Arabidopsis thaliana ARP9 – Actin-related protein 9 [Q9LSW2]

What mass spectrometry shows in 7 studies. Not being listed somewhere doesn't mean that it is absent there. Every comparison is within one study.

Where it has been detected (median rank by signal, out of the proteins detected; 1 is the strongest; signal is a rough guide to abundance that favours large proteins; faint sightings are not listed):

• seedling  no. 2500 of 4800 (2 studies, 1800 to 3100)
• root  no. 3200 of 7600 (3 studies, 2300 to 4800)

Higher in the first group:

• imbibed (48 h) vs freshly harvested seeds, polysomal fraction [seeds of Arabidopsis thaliana accession Col-0]: 3.8× (n=3)

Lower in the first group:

• Cvi-0 vs Col-0, imbibed seeds, monosomal fraction [seeds of Arabidopsis thaliana accession Cvi-0 vs seeds of Arabidopsis thaliana accession Col-0]: 2.9× (n=3)
• Cvi-0 vs Col-0, imbibed seeds, polysomal fraction [seeds of Arabidopsis thaliana accession Cvi-0 vs seeds of Arabidopsis thaliana accession Col-0]: 2.7× (n=3)

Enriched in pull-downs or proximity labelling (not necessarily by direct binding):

• VRN1-FLAG line #37 IP vs IP in wild type without the transgene [anti-FLAG immunoprecipitates from crosslinked nuclei of Arabidopsis thaliana seedlings]: 6.4× (n=2)